# Zinc finger protein 446 (ZNF446) in Homo sapiens

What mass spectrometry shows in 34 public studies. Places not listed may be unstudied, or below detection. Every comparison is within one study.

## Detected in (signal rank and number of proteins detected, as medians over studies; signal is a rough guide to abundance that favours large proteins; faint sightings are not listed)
MFM223 and MDA-MB-231 cells	rank 2100 of 6900 (1 study)
2-cell embryo	rank 2700 of 6100 (1 study)
blastocyst	rank 3000 of 5800 (1 study)
Merkel cell carcinoma xenograft tumor (Homo sapiens with Mus musculus)	rank 5200 of 11000 (1 study)
HEK293 cells	rank 5600 of 8800 (4 studies, 3500 to 7300)
PANC-1 cells	rank 5700 of 8500 (2 studies, 5600 to 5800)
iPSC-derived neural cells	rank 5600 of 8300 (1 study)

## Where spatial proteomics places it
nucleus	NCI-H1975 cells
nucleosol	HCC827 cells

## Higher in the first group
human HEK293T cells; cysteine-free medium vs complete medium (24 h): 1.8-fold (n=4)
human Ff-I01 iPSCs differentiated into hepatocyte-like cells in 2D culture; day 7 of differentiation vs day 0 iPSCs: 2-fold (n=3)
human Ff-I01 iPSCs differentiated into hepatocyte-like cells in 2D culture; day 9 of differentiation vs day 0 iPSCs: 1.7-fold (n=3)
human SW1222 colorectal cancer cells; hypoxia vs normoxia, both at pH 7.4: 3.6-fold (n=3)

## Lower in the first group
primary B cells isolated from human peripheral blood and cultured; EBV infection (2 days) vs uninfected: 1.6-fold (n=3)
primary B cells isolated from human peripheral blood and cultured; EBV infection (4 days) vs uninfected: 3-fold (n=3)
primary B cells isolated from human peripheral blood and cultured; EBV infection (7 days) vs uninfected: 3.4-fold (n=3)
primary B cells isolated from human peripheral blood and cultured; EBV infection (14 days) vs uninfected: 3.2-fold (n=3)
primary B cells isolated from human peripheral blood and cultured; EBV infection (28 days) vs uninfected: 2.7-fold (n=3)
human HEK293T cells; chronic heat stress 39 °C for 1 day vs 37 °C, wild type: 1.6-fold (n=3)
human HEK293T cells; chronic heat stress 39 °C for 4 days vs 37 °C, Hsp90β knockout: 1.8-fold (n=3)
induced hepatocytes differentiated from human iPSCs in culture vs human induced pluripotent stem cells; induced hepatocytes vs iPSCs, both control: 1.6-fold (n=5)
human SKBR3 cells; 10-fold excess cysteine vs complete medium (24 h): 4-fold (n=3)
chromatin fraction of human U2OS cells; H2O2 (60 min) vs untreated: 2.6-fold (n=4)

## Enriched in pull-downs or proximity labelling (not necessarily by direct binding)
engineered vascular tissues (fibrin-based 3D hydrogels) from primary human aortic smooth muscle cells, deglycosylated; guanidine-extracted ECM-enriched fraction vs tissue lysis buffer soluble fraction: quantified only in GuHCl ECM (n=7)
anti-FLAG pull-downs from human HEK293T cells; FLAG-SCRIB pull-down vs control pull-down: quantified only in SCRIB bait (n=9)
anti-GFP pull-downs from human HEK293T cells transiently expressing GFP-fusion proteins; GFP-TRIB3 pull-down vs GFP alone: quantified only in TRIB3 WT (n=3)
anti-GFP pull-downs from human HEK293T cells transiently expressing GFP-fusion proteins; GFP-TRIB3 N-terminal deletion pull-down vs GFP alone: quantified only in TRIB3 dN (n=3)
anti-GFP pull-downs from human HEK293T cells transiently expressing GFP-fusion proteins; GFP-TRIB3 C-terminal deletion pull-down vs GFP alone: quantified only in TRIB3 dC (n=3)
nuclear anti-HSL immunoprecipitates from human preadipocytes vs nuclear anti-IgG immunoprecipitates from human preadipocytes; nuclear HSL immunoprecipitation vs IgG control: quantified only in HSL IP (n=3)

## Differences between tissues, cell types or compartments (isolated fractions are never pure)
laser-microdissected epithelial cells from human fallopian tube lesions and high-grade serous carcinoma; FOXJ1-positive vs FOXJ1-negative epithelium: 1.8-fold higher (n=25)
Homo sapiens foreskin fibroblasts; nuclear vs cytoplasmic fraction, mock-infected: quantified only in Nucleus mock (n=3)

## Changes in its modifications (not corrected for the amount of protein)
S137 phosphorylation (Q9NWS9): human NCI-H358 lung cancer cells; MRTX1257 (24 h) vs DMSO: 1.7-fold higher (n=4)
S137 phosphorylation (Q9NWS9): human MIA PaCa-2 pancreatic cancer cells; MRTX1257 (24 h) vs DMSO: 1.4-fold higher (n=4)
S137 phosphorylation (Q9NWS9): human OVCAR5 ovarian cancer cells; cisplatin for 24 h vs untreated, V5 control cells: 1.7-fold higher (n=4)
S137 phosphorylation (Q9NWS9): human RPE1 epithelial cells; DYRK1B-SFB overexpression (doxycycline, 36 h) vs DYRK1B control line: 1.7-fold lower (n=2)
S137 phosphorylation (Q9NWS9): human RPE-1 retinal pigment epithelial cells; DYRK1A(WT)-SFB overexpression vs parental: 1.4-fold lower (n=4)
S137 phosphorylation (Q9NWS9): differentiated human SGBS adipocytes at day 12 vs human SGBS preadipocytes; differentiated adipocytes (solvent) vs preadipocytes: 1.8-fold higher (n=4)
S137 phosphorylation (Q9NWS9): human pluripotent stem cells differentiating into cerebral organoids; 4 days vs 0 min of differentiation: 1.3-fold higher (n=4)
S137 phosphorylation (Q9NWS9): human pluripotent stem cells differentiating into cerebral organoids; 8 days vs 0 min of differentiation: 2.1-fold higher (n=4)
S137 phosphorylation (Q9NWS9): human SW-480 colorectal adenocarcinoma cells; LB-100 (4 µM, 12 h) vs untreated: 2.8-fold lower (n=4)
S137 phosphorylation (Q9NWS9): human SW837 colorectal cancer cells; MRTX1257 (24 h) vs DMSO: 1.4-fold higher (n=4)
S146 phosphorylation (Q9NWS9): human OVCAR5 ovarian cancer cells; cisplatin for 24 h vs untreated, V5-CT45 cells: 4-fold higher (n=4)
S3 phosphorylation (Q9NWS9): human BL-2 Burkitt lymphoma cells; 30 min anti-IgM stimulation vs unstimulated, both with DMSO solvent: 1.7-fold higher (n=2)
S3 phosphorylation (Q9NWS9): human cardiac myocytes (HCM) in culture; 10% serum (10 min) vs untreated: 2-fold lower (n=4)
S362 phosphorylation (Q9NWS9): human cardiac myocytes (HCM) in culture; 10% serum (10 min) vs untreated: 2.4-fold higher (n=4)
T308 phosphorylation (Q9NWS9): human ML-1 cells; 10% serum (10 min) vs untreated: 3.7-fold higher (n=4)